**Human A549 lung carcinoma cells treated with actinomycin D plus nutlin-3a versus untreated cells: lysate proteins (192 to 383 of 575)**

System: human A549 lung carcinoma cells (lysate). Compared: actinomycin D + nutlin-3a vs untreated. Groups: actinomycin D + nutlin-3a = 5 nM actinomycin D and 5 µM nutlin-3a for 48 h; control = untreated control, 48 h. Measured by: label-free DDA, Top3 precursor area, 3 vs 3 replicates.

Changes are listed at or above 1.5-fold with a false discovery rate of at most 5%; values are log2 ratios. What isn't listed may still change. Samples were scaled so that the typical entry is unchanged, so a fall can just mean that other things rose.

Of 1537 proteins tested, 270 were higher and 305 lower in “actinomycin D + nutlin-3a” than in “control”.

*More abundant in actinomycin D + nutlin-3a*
- WDR1 [+1.6, q=0.002]
- BLVRB [+1.6, q=0.0004]
- CMAS [+1.6, q=0.01]
- P4HA2 [+1.6, q=0.008]
- GSS [+1.6, q=0.0007]
- RO60 [+1.6, q=0.004]
- TES [+1.6, q=0.04]
- PRKRA [+1.5, q=0.004]
- LMO7 [+1.5, q=0.003]
- GGT1 [+1.5, q=0.001]
- MYG1 [+1.5, q=0.04]
- GLA [+1.5, q=0.03]
- NCBP1 [+1.5, q=0.03]
- SEPTIN11 [+1.5, q=0.02]
- NECTIN1 [+1.5, q=0.05]
- AGPS [+1.4, q=0.03]
- CAPG [+1.4, q=0.0007]
- TAP1 [+1.4, q=0.009]
- HSD17B4 [+1.4, q=0.002]
- SCARB2 [+1.4, q=0.001]
- SARS1 [+1.4, q=0.004]
- PBXIP1 [+1.4, q=0.009]
- AIMP2 [+1.4, q=0.05]
- WARS1 [+1.3, q=0.02]
- UBA1 [+1.3, q=0.002]
- PSMB4 [+1.3, q=0.006]
- NCEH1 [+1.3, q=0.02]
- CPOX [+1.3, q=0.007]
- FHL2 [+1.3, q=0.001]
- CD47 [+1.3, q=0.005]
- RAB21 [+1.3, q=0.02]
- NAA15 [+1.3, q=0.02]
- MAGED2 [+1.3, q=0.001]
- SULF2 [+1.3, q=0.03]
- EPHX1 [+1.3, q=0.001]
- FAH [+1.3, q=0.006]
- CYB5R3 [+1.2, q=0.008]
- TMED7 [+1.2, q=0.01]
- RNPEP [+1.2, q=0.005]
- ATP1B3 [+1.2, q=0.02]
- SNX2 [+1.2, q=0.0008]
- VDAC2 [+1.2, q=0.005]
- COPG1 [+1.2, q=0.002]
- ADH5 [+1.2, q=0.004]
- MAT2B [+1.2, q=0.005]
- FSCN1 [+1.2, q=0.001]
- NOPCHAP1 [+1.2, q=0.01]
- ATP2A2 [+1.2, q=0.008]
- PPP1CC [+1.2, q=0.03]
- ALDH3A1 [+1.2, q=0.002]
- CAV1 [+1.2, q=0.007]
- ACBD3 [+1.2, q=0.01]
- THUMPD1 [+1.2, q=0.02]
- RTCB [+1.1, q=0.006]
- MDH1 [+1.1, q=0.002]
- EEF1G [+1.1, q=0.004]
- NAE1 [+1.1, q=0.02]
- OPTN [+1.1, q=0.01]
- PAPSS1 [+1.1, q=0.03]
- TMEM106B [+1.1, q=0.009]
- NHERF1 [+1.1, q=0.002]
- PSMB9 [+1.1, q=0.02]
- GSTP1 [+1.1, q=0.002]
- CAPN1 [+1.1, q=0.003]
- CASP7 [+1.1, q=0.04]
- ESD [+1.1, q=0.008]
- ACO1 [+1.1, q=0.03]
- TMEM43 [+1.1, q=0.02]
- GNB2 [+1.1, q=0.01]
- ATP1A1 [+1.1, q=0.005]
- ACADVL [+1.1, q=0.004]
- PNPO [+1.1, q=0.03]
- SLC4A1AP [+1.1, q=0.04]
- GOT1 [+1.1, q=0.008]
- SERPINH1 [+1.1, q=0.007]
- LAMP1 [+1.1, q=0.001]
- THBS1 [+1.1, q=0.008]
- PRDX4 [+1.0, q=0.02]
- SEPTIN8 [+1.0, q=0.008]
- SEC24C [+1.0, q=0.008]
- ATP6V1A [+1.0, q=0.005]
- STAT1 [+1.0, q=0.004]
- KRT19 [+1.0, q=0.003]
- ATL3 [+1.0, q=0.008]
- LTA4H [+1.0, q=0.003]
- CPSF7 [+1.0, q=0.05]
- RAP2B [+1.0, q=0.004]
- VDAC3 [+1.0, q=0.02]
- SLC2A1 [+1.0, q=0.01]
- TFG [+1.0, q=0.008]
- COL7A1 [+1.0, q=0.01]
- DDB1 [+1.0, q=0.008]
- LGALS3 [+1.0, q=0.002]
- LAMTOR1 [+1.0, q=0.02]
- EIF6 [+1.0, q=0.009]

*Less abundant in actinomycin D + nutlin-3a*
- H1-3 [-1.5, q=0.009]
- NDUFS6 [-1.5, q=0.002]
- TPD52L2 [-1.5, q=0.01]
- TMOD3 [-1.5, q=0.004]
- RPLP0 [-1.5, q=0.002]
- ITIH5 [-1.5, q=0.03]
- ADGRG6 [-1.4, q=0.006]
- EFHD2 [-1.4, q=0.02]
- VCL [-1.4, q=0.002]
- RPS28 [-1.4, q=0.0008]
- SGTA [-1.4, q=0.005]
- SUMO1 [-1.4, q=0.006]
- JPT1 [-1.4, q=0.002]
- SDF4 [-1.4, q=0.002]
- CDK1 [-1.4, q=0.001]
- NECTIN2 [-1.4, q=0.005]
- NASP [-1.4, q=0.001]
- MCM2 [-1.4, q=0.005]
- EIF1AX [-1.3, q=0.005]
- MAP1B [-1.3, q=0.001]
- CALM3 [-1.3, q=0.01]
- TPM2 [-1.3, q=0.04]
- SH3BGRL3 [-1.3, q=0.02]
- RPS25 [-1.3, q=0.04]
- FEN1 [-1.3, q=0.005]
- LUC7L [-1.3, q=0.0009]
- SLC3A2 [-1.3, q=0.001]
- BST1 [-1.3, q=0.03]
- NUP214 [-1.3, q=0.006]
- MCM6 [-1.3, q=0.01]
- LIN7C [-1.3, q=0.003]
- ITGB1 [-1.3, q=0.001]
- MAP7D1 [-1.3, q=0.004]
- WNK1 [-1.3, q=0.001]
- FSTL1 [-1.3, q=0.01]
- CDK18 [-1.3, q=0.02]
- AKT1S1 [-1.3, q=0.004]
- RPL23A [-1.3, q=0.002]
- NRCAM [-1.3, q=0.01]
- CDV3 [-1.3, q=0.006]
- SRRM2 [-1.3, q=0.0008]
- EIF4H [-1.3, q=0.006]
- MYL6 [-1.3, q=0.007]
- DCTN2 [-1.2, q=0.004]
- SHMT1 [-1.2, q=0.04]
- STIP1 [-1.2, q=0.004]
- HDGFL2 [-1.2, q=0.02]
- CLIP1 [-1.2, q=0.002]
- WBP11 [-1.2, q=0.001]
- HNRNPDL [-1.2, q=0.02]
- PTGES3 [-1.2, q=0.007]
- EIF3J [-1.2, q=0.008]
- RPLP2 [-1.2, q=0.01]
- BCAM [-1.2, q=0.004]
- RANBP1 [-1.2, q=0.03]
- ATXN2L [-1.2, q=0.003]
- SNW1 [-1.2, q=0.02]
- PDAP1 [-1.2, q=0.02]
- NOP2 [-1.2, q=0.004]
- TCEA1 [-1.2, q=0.001]
- SART1 [-1.2, q=0.003]
- SRP14 [-1.2, q=0.001]
- ZC3H4 [-1.2, q=0.005]
- CLTA [-1.2, q=0.01]
- PDLIM5 [-1.2, q=0.009]
- H1-5 [-1.2, q=0.006]
- H1-10 [-1.1, q=0.004]
- NFU1 [-1.1, q=0.005]
- COTL1 [-1.1, q=0.006]
- SUMO2 [-1.1, q=0.03]
- PIN1 [-1.1, q=0.004]
- EIF4B [-1.1, q=0.01]
- PSME3IP1 [-1.1, q=0.01]
- KTN1 [-1.1, q=0.002]
- UBQLN4 [-1.1, q=0.009]
- PAWR [-1.1, q=0.007]
- NDUFS4 [-1.0, q=0.003]
- PRNP [-1.0, q=0.005]
- DBNL [-1.0, q=0.004]
- SET [-1.0, q=0.01]
- SERBP1 [-1.0, q=0.01]
- SEC16A [-1.0, q=0.01]
- HCFC1 [-1.0, q=0.008]
- MISP [-1.0, q=0.004]
- B2M [-1.0, q=0.04]
- LSM14A [-1.0, q=0.004]
- TJP1 [-1.0, q=0.002]
- ARPIN [-1.0, q=0.01]
- COX5B [-1.0, q=0.03]
- SLIRP [-1.0, q=0.006]
- BTF3L4 [-1.0, q=0.02]
- SF1 [-1.0, q=0.002]
- SF3B2 [-1.0, q=0.003]
- PVR [-1.0, q=0.005]
- EIF5 [-1.0, q=0.005]
- CD2AP [-1.0, q=0.004]
- SCRN1 [-1.0, q=0.004]